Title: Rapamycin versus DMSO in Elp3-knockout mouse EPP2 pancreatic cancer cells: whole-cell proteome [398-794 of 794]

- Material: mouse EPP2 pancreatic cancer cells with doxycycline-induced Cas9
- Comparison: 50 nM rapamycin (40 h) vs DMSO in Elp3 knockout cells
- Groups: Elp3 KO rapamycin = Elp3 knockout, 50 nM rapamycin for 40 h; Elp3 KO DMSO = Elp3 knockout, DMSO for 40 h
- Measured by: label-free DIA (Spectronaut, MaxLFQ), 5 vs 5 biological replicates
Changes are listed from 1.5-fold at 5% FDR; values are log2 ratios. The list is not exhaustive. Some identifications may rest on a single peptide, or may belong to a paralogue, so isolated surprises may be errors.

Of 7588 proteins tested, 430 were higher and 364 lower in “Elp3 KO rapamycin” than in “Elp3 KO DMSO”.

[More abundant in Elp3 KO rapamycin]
Ubiquitin carboxyl-terminal hydrolase isozyme L1 (Uchl1) [Q9R0P9]: +0.8; Phosphorylase b kinase regulatory subunit beta (Phkb) [Q7TSH2]: +0.8; Adenylate kinase isoenzyme 5 (Ak5) [Q920P5]: +0.8; Parathymosin (Ptms) [Q9D0J8]: +0.8; Flotillin-1 (Flot1) [O08917]: +0.8; Proteasome activator complex subunit 1 (Psme1) [P97371]: +0.8; Uridine-cytidine kinase-like 1 (Uckl1) [Q91YL3]: +0.8; Dynamin-1 (Dnm1) [P39053]: +0.8; Interferon-induced transmembrane protein 3 (Ifitm3) [Q9CQW9]: +0.8; Pre-B-cell leukemia transcription factor-interacting protein 1 (Pbxip1) [Q3TVI8]: +0.8; Diacylglycerol kinase theta (Dgkq) [Q6P5E8]: +0.8; Pyrroline-5-carboxylate reductase 1, mitochondrial (Pycr1) [Q922W5]: +0.8; BCL2/adenovirus E1B 19 kDa protein-interacting protein 3-like (Bnip3l) [Q9Z2F7]: +0.8; Mitogen-activated protein kinase kinase kinase 6 (Map3k6) [Q9WTR2]: +0.8; Protein S100-A11 (S100a11) [P50543]: +0.8; DnaJ homolog subfamily C member 24 (Dnajc24) [Q91ZF0]: +0.8; D-2-hydroxyglutarate dehydrogenase, mitochondrial (D2hgdh) [Q8CIM3]: +0.8; Tumor necrosis factor alpha-induced protein 3 (Tnfaip3) [Q60769]: +0.8; Ankyrin repeat- and BTB/POZ domain-containing protein 3 (Abtb3) [Q6GQW0]: +0.8; Latent-transforming growth factor beta-binding protein 3 (Ltbp3) [Q61810]: +0.8; Arylsulfatase A (Arsa) [P50428]: +0.8; Leucine-rich repeat transmembrane protein FLRT2 (Flrt2) [Q8BLU0]: +0.8; Inositol polyphosphate-4-phosphatase type I A (Inpp4a) [Q9EPW0]: +0.8; Band 4.1-like protein 1 (Epb41l1) [Q9Z2H5]: +0.8; WD repeat domain phosphoinositide-interacting protein 1 (Wipi1) [Q8R3E3]: +0.8.
Caveolae-associated protein 2 (Cavin2) [Q63918]: +0.8; BSD domain-containing protein 1 (Bsdc1) [Q80Y55]: +0.8; Alpha-mannosidase 2x (Man2a2) [Q8BRK9]: +0.8; Arf-GAP with SH3 domain, ANK repeat and PH domain-containing protein 2 (Asap2) [Q7SIG6]: +0.8; High mobility group protein HMGI-C (Hmga2) [P52927]: +0.8; NAD(P)H oxidoreductase RTN4IP1, mitochondrial (Rtn4ip1) [Q924D0]: +0.7; Putative protein-lysine deacylase ABHD14B (Abhd14b) [Q8VCR7]: +0.7; Carnitine O-acetyltransferase (Crat) [P47934]: +0.7; Carbonic anhydrase 13 (Ca13) [Q9D6N1]: +0.7; Urokinase-type plasminogen activator (Plau) [P06869]: +0.7; Serine/threonine-protein kinase TAO3 (Taok3) [Q8BYC6]: +0.7; Steryl-sulfatase (Sts) [P50427]: +0.7; UDP-glucose 6-dehydrogenase (Ugdh) [O70475]: +0.7; AP-5 complex subunit beta-1 (Ap5b1) [Q3TAP4]: +0.7; Plastin-1 (Pls1) [Q3V0K9]: +0.7; Junction plakoglobin (Jup) [Q02257]: +0.7; Lysosomal alpha-glucosidase (Gaa) [P70699]: +0.7; Pterin-4-alpha-carbinolamine dehydratase 2 (Pcbd2) [Q9CZL5]: +0.7; Annexin A6 (Anxa6) [P14824]: +0.7; HCLS1-binding protein 3 (Hs1bp3) [Q3TC93]: +0.7; Vesicle transport protein SFT2B (Sft2d2) [Q8VD57]: +0.7; Mth938 domain-containing protein (Aamdc) [Q8R0P4]: +0.7; Alpha-mannosidase 2C1 (Man2c1) [Q91W89]: +0.7; Transmembrane protein with metallophosphoesterase domain (Tmppe) [D3Z286]: +0.7; Acyl-coenzyme A thioesterase 13 (Acot13) [Q9CQR4]: +0.7.
Polyprenal reductase (Srd5a3) [Q9WUP4]: +0.7; Protein NATD1 (Natd1) [Q9DBW3]: +0.7; TBC1 domain family member 20 (Tbc1d20) [Q9D9I4]: +0.7; Zinc finger FYVE domain-containing protein 1 (Zfyve1) [Q810J8]: +0.7; Protein S100-A1 (S100a1) [P56565]: +0.7; Serine/threonine-protein kinase ULK3 (Ulk3) [Q3U3Q1]: +0.7; Short/branched chain specific acyl-CoA dehydrogenase, mitochondrial (Acadsb) [Q9DBL1]: +0.7; Lysosome-associated membrane glycoprotein 1 (Lamp1) [P11438]: +0.7; EGF domain-specific O-linked N-acetylglucosamine transferase (Eogt) [Q8BYW9]: +0.7; Metalloproteinase inhibitor 3 (Timp3) [P39876]: +0.7; Transmembrane glycoprotein NMB (Gpnmb) [Q99P91]: +0.7; Ras-related protein Rab-7b (Rab7b) [Q8VEA8]: +0.7; NADH-cytochrome b5 reductase 3 (Cyb5r3) [Q9DCN2]: +0.7; Glycerol-3-phosphate acyltransferase 3 (Gpat3) [Q8C0N2]: +0.7; NAD-dependent protein deacylase sirtuin-5, mitochondrial (Sirt5) [Q8K2C6]: +0.7; Cysteine and glycine-rich protein 2 (Csrp2) [P97314]: +0.7; Signal transducer and activator of transcription 5A (Stat5a) [P42230]: +0.7; Methylglutaconyl-CoA hydratase, mitochondrial (Auh) [Q9JLZ3]: +0.7; V-type proton ATPase subunit d 1 (Atp6v0d1) [P51863]: +0.7; E3 ubiquitin-protein ligase RNF14 (Rnf14) [Q9JI90]: +0.7; Ephexin-1 (Ngef) [Q8CHT1]: +0.7; Major prion protein (Prnp) [P04925]: +0.7; Arf-GAP with Rho-GAP domain, ANK repeat and PH domain-containing protein 1 (Arap1) [Q4LDD4]: +0.7; Caspase-9 (Casp9) [Q8C3Q9]: +0.7; VIP36-like protein (Lman2l) [P59481]: +0.7.
Calpastatin (Cast) [P51125]: +0.7; Coatomer subunit zeta-2 (Copz2) [Q9JHH9]: +0.7; Amyloid-beta precursor protein (App) [P12023]: +0.7; Zinc finger FYVE domain-containing protein 26 (Zfyve26) [Q5DU37]: +0.7; Ankycorbin (Rai14) [Q9EP71]: +0.7; Myosin-11 (Myh11) [O08638]: +0.7; N-acetylgalactosamine-6-sulfatase (Galns) [Q571E4]: +0.7; Urokinase plasminogen activator surface receptor (Plaur) [P35456]: +0.7; Leucine-rich repeat serine/threonine-protein kinase 2 (Lrrk2) [Q5S006]: +0.7; Nucleobindin-1 (Nucb1) [Q02819]: +0.7; LIM and calponin homology domains-containing protein 1 (Limch1) [Q3UH68]: +0.7; BRO1 domain-containing protein BROX (Brox) [Q8K2Q7]: +0.7; Annexin A5 (Anxa5) [P48036]: +0.7; Annexin A3 (Anxa3) [O35639]: +0.7; Dual specificity protein phosphatase 4 (Dusp4) [Q8BFV3]: +0.7; Cyclin-dependent kinase 5 (Cdk5) [P49615]: +0.7; Homer protein homolog 3 (Homer3) [Q99JP6]: +0.7; Phospholipase D2 (Pld2) [P97813]: +0.7; Lipoma-preferred partner homolog (Lpp) [Q8BFW7]: +0.7; Protocadherin alpha 12 (Pcdha12) [Q91Y18]: +0.7; Arf-GAP with SH3 domain, ANK repeat and PH domain-containing protein 1 (Asap1) [Q9QWY8]: +0.7; Annexin A7 (Anxa7) [Q07076]: +0.7; Deoxyguanosine kinase, mitochondrial (Dguok) [Q9QX60]: +0.7; Protocadherin-19 (Pcdh19) [Q80TF3]: +0.7; Thymosin beta-10 (Tmsb10) [Q6ZWY8]: +0.7.
Zinc finger CCHC domain-containing protein 24 (Zcchc24) [B2RVL6]: +0.7; Protein AMN1 homolog (Amn1) [B8JKV0]: +0.7; Transmembrane protein 19 (Tmem19) [Q91W52]: +0.7; NAD-dependent protein lipoamidase sirtuin-4, mitochondrial (Sirt4) [Q8R216]: +0.7; Ephrin type-A receptor 2 (Epha2) [Q03145]: +0.7; Transcription termination factor 2, mitochondrial (Mterf2) [Q8BKY8]: +0.7; Thioredoxin-interacting protein (Txnip) [Q8BG60]: +0.7; Fructose-bisphosphate aldolase C (Aldoc) [P05063]: +0.7; Fibroblast growth factor receptor 1 (Fgfr1) [P16092]: +0.7; Pleckstrin homology-like domain family B member 1 (Phldb1) [Q6PDH0]: +0.7; Maleylacetoacetate isomerase (Gstz1) [Q9WVL0]: +0.7; Kinesin light chain 4 (Klc4) [Q9DBS5]: +0.7; Myosin-9 (Myh9) [Q8VDD5]: +0.7; Dynein light chain 2, cytoplasmic (Dynll2) [Q9D0M5]: +0.7; Galectin-7 (Lgals7) [O54974]: +0.7; Annexin A4 (Anxa4) [P97429]: +0.7; MICAL-like protein 1 (Micall1) [Q8BGT6]: +0.7; Acetyl-coenzyme A transporter 1 (Slc33a1) [Q99J27]: +0.7; Fatty acid-binding protein, heart (Fabp3) [P11404]: +0.7; Glutathione peroxidase 1 (Gpx1) [P11352]: +0.7; S phase cyclin A-associated protein in the ER (Scaper) [B2RXS3]: +0.7; Cystatin-B (Cstb) [Q62426]: +0.7; Peroxisomal ATPase PEX1 (Pex1) [Q5BL07]: +0.7; Protein-glucosylgalactosylhydroxylysine glucosidase (Pgghg) [Q8BP56]: +0.7; Neural cell adhesion molecule 1 (Ncam1) [P13595]: +0.7.
Adenylate kinase isoenzyme 1 (Ak1) [Q9R0Y5]: +0.7; Caveolin-1 (Cav1) [P49817]: +0.7; Heme-binding protein 1 (Hebp1) [Q9R257]: +0.7; Sickle tail protein (Skt) [A2AQ25]: +0.7; TBC1 domain family member 9B (Tbc1d9b) [Q5SVR0]: +0.7; Exopolyphosphatase PRUNE1 (Prune1) [Q8BIW1]: +0.7; Rho-related GTP-binding protein RhoB (Rhob) [P62746]: +0.7; Gelsolin (Gsn) [P13020]: +0.7; Cytochrome P450 CYP4F16 (Cyp4f16) [Q99N17]: +0.7; TRIO and F-actin-binding protein (Triobp) [Q99KW3]: +0.7; Glutathione S-transferase 3, mitochondrial (Mgst3) [Q9CPU4]: +0.7; Protein FAM83G (Fam83g) [Q5SWY7]: +0.7; Lysyl oxidase homolog 3 (Loxl3) [Q9Z175]: +0.7; 2-hydroxyacyl-CoA lyase 2 (Ilvbl) [Q8BU33]: +0.7; Early growth response protein 1 (Egr1) [P08046]: +0.7; NF-kappa-B inhibitor alpha (Nfkbia) [Q9Z1E3]: +0.6; Annexin A2 (Anxa2) [P07356]: +0.6; Paralemmin-1 (Palm) [Q9Z0P4]: +0.6; Growth arrest-specific protein 7 (Gas7) [Q60780]: +0.6; Axin interactor, dorsalization-associated protein (Aida) [Q8C4Q6]: +0.6; Caldesmon 1 (Cald1) [E9QA15]: +0.6; Tripartite motif-containing protein 16 (Trim16) [Q99PP9]: +0.6; Prolow-density lipoprotein receptor-related protein 1 (Lrp1) [Q91ZX7]: +0.6; F-box and WD-40 domain protein 17 (Fbxw17) [Q8CFE8]: +0.6; CD9 antigen (Cd9) [P40240]: +0.6.
RNA-binding protein 47 (Rbm47) [Q91WT8]: +0.6; Calcium/calmodulin-dependent protein kinase type II subunit delta (Camk2d) [Q6PHZ2]: +0.6; Cathepsin D (Ctsd) [P18242]: +0.6; Phosphorylase b kinase regulatory subunit alpha, liver isoform (Phka2) [Q8BWJ3]: +0.6; Dipeptidyl peptidase 8 (Dpp8) [Q80YA7]: +0.6; Calcium uptake protein 2, mitochondrial (Micu2) [Q8CD10]: +0.6; Ras-related protein Rab-4B (Rab4b) [Q91ZR1]: +0.6; AP-5 complex subunit zeta-1 (Ap5z1) [Q3U829]: +0.6; Dedicator of cytokinesis protein 5 (Dock5) [B2RY04]: +0.6; WD repeat and FYVE domain-containing protein 2 (Wdfy2) [Q8BUB4]: +0.6; Lysosomal acid glucosylceramidase (Gba1) [P17439]: +0.6; Threonine synthase-like 1 (Thnsl1) [Q8BH55]: +0.6; Hexosyltransferase (Chpf2) [Q3UU43]: +0.6; Tubulin polymerization-promoting protein family member 3 (Tppp3) [Q9CRB6]: +0.6; Serine/threonine-protein kinase 25 (Stk25) [Q9Z2W1]: +0.6; GTP cyclohydrolase 1 (Gch1) [Q05915]: +0.6; Protein S100-A13 (S100a13) [P97352]: +0.6; Actin filament-associated protein 1 (Afap1) [Q80YS6]: +0.6; Citramalyl-CoA lyase, mitochondrial (Clybl) [Q8R4N0]: +0.6; Coiled-coil domain containing 28A (Ccdc28a) [Q8CEI3]: +0.6; Heat shock 70 kDa protein 12B (Hspa12b) [Q9CZJ2]: +0.6; Perilipin-3 (Plin3) [Q9DBG5]: +0.6; Lysyl oxidase homolog 1 (Loxl1) [P97873]: +0.6; Ras-related protein R-Ras (Rras) [P10833]: +0.6; Mitochondrial carrier homolog 1 (Mtch1) [Q791T5]: +0.6.
SH3 domain-containing kinase-binding protein 1 (Sh3kbp1) [Q8R550]: +0.6; Protein phosphatase 3 catalytic subunit alpha (Ppp3ca) [P63328]: +0.6; Tripartite motif-containing protein 3 (Trim3) [Q9R1R2]: +0.6; Carbonic anhydrase-related protein (Ca8) [P28651]: +0.6; Cingulin-like protein 1 (Cgnl1) [Q6AW69]: +0.6; Interferon-induced 35 kDa protein homolog (Ifi35) [Q9D8C4]: +0.6; Adenylate cyclase type 6 (Adcy6) [Q01341]: +0.6; Non-receptor tyrosine-protein kinase TYK2 (Tyk2) [Q9R117]: +0.6; Carboxypeptidase E (Cpe) [Q00493]: +0.6; Coronin-1B (Coro1b) [Q9WUM3]: +0.6; Testis-expressed protein 264 homolog (Tex264) [E9Q137]: +0.6; Ras GTPase-activating-like protein IQGAP2 (Iqgap2) [Q3UQ44]: +0.6; RIKEN cDNA E330021D16 gene (Ube2q2l) [Q8BW45]: +0.6; Isochorismatase domain-containing protein 2A (Isoc2a) [P85094]: +0.6; WD repeat-containing protein 81 (Wdr81) [Q5ND34]: +0.6; Palmitoyl-protein thioesterase 1 (Ppt1) [O88531]: +0.6; Lysosomal-trafficking regulator (Lyst) [P97412]: +0.6; Dual serine/threonine and tyrosine protein kinase (Dstyk) [Q6XUX1]: +0.6; Protein O-linked-mannose beta-1,4-N-acetylglucosaminyltransferase 2 (Pomgnt2) [Q8BW41]: +0.6; Acyl-CoA dehydrogenase family member 11 (Acad11) [Q80XL6]: +0.6; Integrator complex subunit 6-like (Ints6l) [Q8BND4]: +0.6; TATA element modulatory factor (Tmf1) [B9EKI3]: +0.6; Glycoprotein-N-acetylgalactosamine 3-beta-galactosyltransferase 1 (C1galt1) [Q9JJ06]: +0.6; Flotillin-2 (Flot2) [Q60634]: +0.6; Beta-arrestin-1 (Arrb1) [Q8BWG8]: +0.6.
Integrin beta-5 (Itgb5) [O70309]: +0.6; Extended synaptotagmin-2 (Esyt2) [Q3TZZ7]: +0.6; Serine/threonine-protein kinase Nek9 (Nek9) [Q8K1R7]: +0.6; Golgin subfamily A member 5 (Golga5) [Q9QYE6]: +0.6; Kinesin-like protein KIF13A (Kif13a) [Q9EQW7]: +0.6; NEDD8 ultimate buster 1 (Nub1) [P54729]: +0.6; Beta-hexosaminidase subunit alpha (Hexa) [P29416]: +0.6; Tumor necrosis factor alpha-induced protein 8 (Tnfaip8) [Q921Z5]: +0.6; Choline/ethanolamine kinase (Chkb) [O55229]: +0.6; SH2 domain-containing protein 5 (Sh2d5) [Q8JZW5]: +0.6; Cathepsin B (Ctsb) [P10605]: +0.6; Leucine zipper transcription factor-like protein 1 (Lztfl1) [Q9JHQ5]: +0.6; Phosphorylase b kinase gamma catalytic chain, liver/testis isoform (Phkg2) [Q9DB30]: +0.6; Rho GDP-dissociation inhibitor 2 (Arhgdib) [Q61599]: +0.6; Coiled-coil domain-containing protein 71 (Ccdc71) [Q8VEG0]: +0.6; Leucine-rich repeat flightless-interacting protein 1 (Lrrfip1) [Q3UZ39]: +0.6; Calpain-2 catalytic subunit (Capn2) [O08529]: +0.6; F-box only protein 6 (Fbxo6) [Q9QZN4]: +0.6; Protein S100-A6 (S100a6) [P14069]: +0.6; Tetratricopeptide repeat protein 38 (Ttc38) [A3KMP2]: +0.6; Ras-related protein Rab-5A (Rab5a) [Q9CQD1]: +0.6; Erlin-2 (Erlin2) [Q8BFZ9]: +0.6; Gasdermin-D (Gsdmd) [Q9D8T2]: +0.6; Integral membrane protein 2C (Itm2c) [Q91VK4]: +0.6; 3-oxoacyl-[acyl-carrier-protein] reductase (Cbr4) [Q91VT4]: +0.6.
N6-Methyl-AMP deaminase (Mapda) [Q80SY6]: +0.6; V-type proton ATPase 116 kDa subunit a 2 (Atp6v0a2) [P15920]: +0.6; Microtubule-associated protein 1 light chain 3 beta (Map1lc3b) [Q9CQV6]: +0.6; taurus) similar to Pregnancy zone protein, partial (ENSEMBL:ENSBTAP00000037665): +0.6; Triokinase/FMN cyclase (Tkfc) [Q8VC30]: +0.6; Phospholysine phosphohistidine inorganic pyrophosphate phosphatase (Lhpp) [Q9D7I5]: +0.6; Centrosomal protein of 170 kDa protein B (Cep170b) [Q80U49]: +0.6.

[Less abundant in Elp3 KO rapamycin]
SKA complex subunit 2 (Ska2) [Q9CR46]: -0.7; Abnormal spindle-like microcephaly-associated protein homolog (Aspm) [Q8CJ27]: -0.7; DNA-directed RNA polymerases I, II, and III subunit RPABC2 (Polr2f) [P61219]: -0.7; (E3-independent) E2 ubiquitin-conjugating enzyme UBE2O (Ube2o) [Q6ZPJ3]: -0.7; Protein strawberry notch homolog 2 (Sbno2) [Q7TNB8]: -0.7; Outer dense fiber protein 2 (Odf2) [A3KGV1]: -0.7; Telomere-associated protein RIF1 (Rif1) [Q6PR54]: -0.7; S-phase kinase-associated protein 2 (Skp2) [Q9Z0Z3]: -0.7; Hepatocyte growth factor receptor (Met) [P16056]: -0.7; DDB1- and CUL4-associated factor 13 (Dcaf13) [Q6PAC3]: -0.7; Protein BUD31 homolog (Bud31) [Q6PGH1]: -0.7; Nucleolar and coiled-body phosphoprotein 1 (Nolc1) [E9Q5C9]: -0.7; MARCKS-related protein (Marcksl1) [P28667]: -0.7; Nucleolar protein 14 (Nop14) [Q8R3N1]: -0.7; Mitotic checkpoint serine/threonine-protein kinase BUB1 beta (Bub1b) [Q9Z1S0]: -0.7; 4-hydroxyphenylpyruvate dioxygenase-like protein (Hpdl) [Q8K248]: -0.7; Kinesin-like protein KIF11 (Kif11) [Q6P9P6]: -0.7; Protein CIP2A (Cip2a) [Q8BWY9]: -0.7; Homologous-pairing protein 2 homolog (Psmc3ip) [O35047]: -0.7; Branched-chain-amino-acid aminotransferase, cytosolic (Bcat1) [P24288]: -0.7; Glypican-1 (Gpc1) [Q9QZF2]: -0.7; Probable RNA-binding protein EIF1AD (Eif1ad) [Q3THJ3]: -0.7; Thymidylate synthase (Tyms) [P07607]: -0.7; Kinesin-like protein KIF15 (Kif15) [Q6P9L6]: -0.7; Origin recognition complex subunit 1 (Orc1) [Q9Z1N2]: -0.7; Nucleosome assembly protein 1-like 1 (Nap1l1) [P28656]: -0.7; Ribosome production factor 1 (Rpf1) [Q7TND5]: -0.7; Nuclear autoantigenic sperm protein (Nasp) [Q99MD9]: -0.7; Zinc finger protein 24 (Znf24) [Q91VN1]: -0.7.
WD repeat-containing protein 3 (Wdr3) [Q8BHB4]: -0.7; Thyroid transcription factor 1-associated protein 26 (Ccdc59) [Q8R2N0]: -0.7; Histone-binding protein RBBP7 (Rbbp7) [Q60973]: -0.7; DNA primase small subunit (Prim1) [P20664]: -0.7; Bromodomain adjacent to zinc finger domain protein 1A (Baz1a) [O88379]: -0.7; Protein MCM10 homolog (Mcm10) [Q0VBD2]: -0.7; Borealin (Cdca8) [Q8BHX3]: -0.7; Centrosomal protein of 76 kDa (Cep76) [Q0VEJ0]: -0.7; Protein PIMREG (Pimreg) [Q8BFY7]: -0.7; Fanconi anemia group J protein homolog (Brip1) [Q5SXJ3]: -0.7; Cell death regulator Aven (Aven) [Q9D9K3]: -0.7; U3 small nucleolar RNA-associated protein 4 homolog (Utp4) [Q8R2N2]: -0.7; E3 ubiquitin-protein ligase UHRF1 (Uhrf1) [Q8VDF2]: -0.7; Kinase (Itpkb) [B2RXC2]: -0.7; TBC1 domain family member 31 (Tbc1d31) [Q6NXY1]: -0.7; Gem-associated protein 5 (Gemin5) [Q8BX17]: -0.7; Histone chaperone ASF1B (Asf1b) [Q9DAP7]: -0.7; G2/mitotic-specific cyclin-B1 (Ccnb1) [P24860]: -0.7; Protein diaphanous homolog 3 (Diaph3) [Q9Z207]: -0.7; RNA-binding protein PNO1 (Pno1) [Q9CPS7]: -0.7; Homocysteine-responsive endoplasmic reticulum-resident ubiquitin-like domain member 1 protein (Herpud1) [Q9JJK5]: -0.7; Separin (Espl1) [P60330]: -0.7; Protein SDA1 homolog (Sdad1) [Q80UZ2]: -0.7; Cell growth-regulating nucleolar protein (Lyar) [Q08288]: -0.7; DNA polymerase epsilon subunit 4 (Pole4) [Q9CQ36]: -0.7; Dihydroorotate dehydrogenase (quinone), mitochondrial (Dhodh) [O35435]: -0.7; WD repeat domain 36 (Wdr36) [Q3TAQ9]: -0.7; Serine/arginine-rich splicing factor 10 (Srsf10) [Q9R0U0]: -0.7; Dual specificity protein phosphatase (Dusp9) [Q7TNL7]: -0.7.
FMR1-interacting protein NUFIP1 (Nufip1) [Q9QXX8]: -0.7; Mitotic checkpoint serine/threonine-protein kinase BUB1 (Bub1) [O08901]: -0.7; Carboxypeptidase D (Cpd) [O89001]: -0.7; Small ribosomal subunit protein RACK1 (Rack1) [P68040]: -0.7; Muskelin (Mkln1) [O89050]: -0.7; Kinetochore protein NDC80 homolog (Ndc80) [Q9D0F1]: -0.7; Heterogeneous nuclear ribonucleoprotein D-like (Hnrnpdl) [Q9Z130]: -0.7; Homologous recombination OB-fold protein (Hrob) [Q32P12]: -0.7; Cell division control protein 45 homolog (Cdc45) [Q9Z1X9]: -0.7; Pre-mRNA-splicing factor 38A (Prpf38a) [Q4FK66]: -0.7; SAC3 domain-containing protein 1 (Sac3d1) [A6H687]: -0.7; RNA-binding protein 8A (Rbm8a) [Q9CWZ3]: -0.7; Histone PARylation factor 1 (Hpf1) [Q8CFE2]: -0.7; Leucine-rich repeat protein 1 (Lrr1) [D3YY91]: -0.7; Caprin-1 (Caprin1) [Q60865]: -0.7; Testis-expressed protein 30 (Tex30) [Q3TUU5]: -0.7; Exonuclease 1 (Exo1) [Q9QZ11]: -0.7; DNA polymerase delta subunit 2 (Pold2) [O35654]: -0.7; Protein mago nashi homolog (Magoh) [P61327]: -0.7; Sodium- and chloride-dependent taurine transporter (Slc6a6) [O35316]: -0.7; DnaJ homolog subfamily C member 15 (Dnajc15) [Q78YY6]: -0.7; ATP-binding cassette sub-family F member 2 (Abcf2) [Q99LE6]: -0.7; DNA polymerase delta subunit 3 (Pold3) [Q9EQ28]: -0.7; Pre-mRNA-processing factor 17 (Cdc40) [Q9DC48]: -0.7; Heterogeneous nuclear ribonucleoproteins C1/C2 (Hnrnpc) [Q9Z204]: -0.7; Kinetochore-associated protein NSL1 homolog (Nsl1) [Q8K305]: -0.7; Programmed cell death protein 2 (Pdcd2) [P46718]: -0.7; Kinesin-like protein KIF20A (Kif20a) [P97329]: -0.7; Apoptosis regulatory protein Siva (Siva1) [O54926]: -0.7.
Anillin (Anln) [Q8K298]: -0.7; Cyclic AMP-dependent transcription factor ATF-4 (Atf4) [Q06507]: -0.7; All-trans-retinol dehydrogenase [NAD(+)] ADH7 (Adh7) [Q64437]: -0.6; GTP-binding protein 4 (Gtpbp4) [Q99ME9]: -0.6; snRNA-activating protein complex subunit 4 (Snapc4) [Q8BP86]: -0.6; Mis18-binding protein 1 (Mis18bp1) [Q80WQ8]: -0.6; DNA excision repair protein ERCC-6-like (Ercc6l) [Q8BHK9]: -0.6; Phosphomevalonate kinase (Pmvk) [Q9D1G2]: -0.6; Heat shock protein 105 kDa (Hsph1) [Q61699]: -0.6; Glutamine and serine-rich protein 1 (Qser1) [A0A338P6K9]: -0.6; 18S rRNA (guanine-N(7))-methyltransferase (Bud23) [Q9CY21]: -0.6; Folylpolyglutamate synthase, mitochondrial (Fpgs) [P48760]: -0.6; Histone-lysine N-methyltransferase EZH2 (Ezh2) [Q61188]: -0.6; Nucleolar protein 11 (Nol11) [Q8BJW5]: -0.6; BUD13 homolog (Bud13) [Q8R149]: -0.6; Polycomb group RING finger protein 6 (Pcgf6) [Q99NA9]: -0.6; Squalene monooxygenase (Sqle) [P52019]: -0.6; UDP-N-acetylglucosamine transferase subunit ALG14 (Alg14) [Q9D081]: -0.6; Cyclin-dependent kinase 1 (Cdk1) [P11440]: -0.6; ADP-ribose glycohydrolase OARD1 (Oard1) [Q8R5F3]: -0.6; Double-stranded RNA-specific editase 1 (Adarb1) [Q91ZS8]: -0.6; Cystine/glutamate transporter (Slc7a11) [Q9WTR6]: -0.6; H/ACA ribonucleoprotein complex non-core subunit NAF1 (Naf1) [Q3UMQ8]: -0.6; Lymphokine-activated killer T-cell-originated protein kinase (Pbk) [Q9JJ78]: -0.6; Cyclic AMP-dependent transcription factor ATF-1 (Atf1) [P81269]: -0.6; Mortality factor 4-like protein 2 (Morf4l2) [Q9R0Q4]: -0.6; U6 snRNA-associated Sm-like protein LSm4 (Lsm4) [Q9QXA5]: -0.6; Centromere protein F (Cenpf) [E9Q3P4]: -0.6; G2/M phase-specific E3 ubiquitin-protein ligase (G2e3) [Q5RJY2]: -0.6.
Large neutral amino acids transporter small subunit 1 (Slc7a5) [Q9Z127]: -0.6; Lymphocyte antigen 75 (Ly75) [Q60767]: -0.6; UPF0449 protein C19orf25 homolog (Q9D7E4): -0.6; HIG1 domain family member 1A, mitochondrial (Higd1a) [Q9JLR9]: -0.6; Ribosome biogenesis protein NSA2 homolog (Nsa2) [Q9CR47]: -0.6; Poly [ADP-ribose] polymerase 2 (Parp2) [O88554]: -0.6; Ribosomal RNA-processing protein 7 homolog A (Rrp7a) [Q9D1C9]: -0.6; Periphilin-1 (Pphln1) [Q8K2H1]: -0.6; DNA topoisomerase 2-binding protein 1 (Topbp1) [Q6ZQF0]: -0.6; Zinc finger protein AEBP2 (Aebp2) [Q9Z248]: -0.6; Bystin (Bysl) [O54825]: -0.6; Breast cancer type 1 susceptibility protein homolog (Brca1) [P48754]: -0.6; E3 ubiquitin-protein ligase RNF4 (Rnf4) [Q9QZS2]: -0.6; Small ribosomal subunit protein eS24 (Rps24) [P62849]: -0.6; Rac GTPase-activating protein 1 (Racgap1) [Q9WVM1]: -0.6; Kinetochore protein Spc25 (Spc25) [Q3UA16]: -0.6; Protocadherin 17 (Pcdh17) [E9PXF0]: -0.6; Apoptosis-enhancing nuclease (Aen) [Q9CZI9]: -0.6; Cystatin-C (Cst3) [P21460]: -0.6; Transducin beta-like protein 3 (Tbl3) [Q8C4J7]: -0.6; Mini-chromosome maintenance complex-binding protein (Mcmbp) [Q8R3C0]: -0.6; Small ribosomal subunit protein uS7 (Rps5) [P97461]: -0.6; Zinc finger protein 654 (Znf654) [Q9DAU9]: -0.6; Putative peptidyl-tRNA hydrolase PTRHD1 (Ptrhd1) [D3Z4S3]: -0.6; Ubiquitin-related modifier 1 (Urm1) [Q9D2P4]: -0.6; Probable ATP-dependent RNA helicase DDX56 (Ddx56) [Q9D0R4]: -0.6; Ubiquitin carboxyl-terminal hydrolase 1 (Usp1) [Q8BJQ2]: -0.6; Pre-B-cell leukemia transcription factor 3 (Pbx3) [O35317]: -0.6; Selenoprotein S (Selenos) [Q9BCZ4]: -0.6.
Mesoderm induction early response protein 1 (Mier1) [Q5UAK0]: -0.6; Endonuclease G, mitochondrial (Endog) [O08600]: -0.6; DDB1- and CUL4-associated factor 10 (Dcaf10) [A2AKB9]: -0.6; La-related protein 4 (Larp4) [Q8BWW4]: -0.6; Probable ATP-dependent RNA helicase DDX49 (Ddx49) [Q4FZF3]: -0.6; Cytochrome c oxidase subunit 7C, mitochondrial (Cox7c) [P17665]: -0.6; Outer kinetochore KNL1 complex subunit KNL1 (Knl1) [Q66JQ7]: -0.6; WD repeat-containing protein 43 (Wdr43) [Q6ZQL4]: -0.6; Nuclear pore complex protein Nup50 (Nup50) [Q9JIH2]: -0.6; Protein HGH1 homolog (Hgh1) [Q8C3I8]: -0.6; Zinc finger protein 160 (Zfp160) [E9Q459]: -0.6; DCN1-like protein 5 (Dcun1d5) [Q9CXV9]: -0.6; Periodic tryptophan protein 2 homolog (Pwp2) [Q8BU03]: -0.6; IQ motif containing GTPase activating protein 3 (Iqgap3) [F8VQ29]: -0.6; [Pyruvate dehydrogenase [acetyl-transferring]]-phosphatase 2, mitochondrial (Pdp2) [Q504M2]: -0.6; Tyrosyl-DNA phosphodiesterase 2 (Tdp2) [Q9JJX7]: -0.6; Flap endonuclease GEN homolog 1 (Gen1) [Q8BMI4]: -0.6; DNA-directed RNA polymerase III subunit RPC7 (Polr3g) [Q6NXY9]: -0.6; Polycomb protein Suz12 (Suz12) [Q80U70]: -0.6; Clustered mitochondria protein homolog (Cluh) [Q5SW19]: -0.6.